## LOC107943730 Phosphoinositide phosphatase SAC7 in Gossypium hirsutum

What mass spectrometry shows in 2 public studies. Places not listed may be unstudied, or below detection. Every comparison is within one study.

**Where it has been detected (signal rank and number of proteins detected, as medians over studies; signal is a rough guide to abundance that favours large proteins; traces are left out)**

* mature pollen — #360 of 4400 (1 study)
* pollen — #260 of 810 (1 study)
* pollen, binucleate microspore stage — #1400 of 4500 (1 study)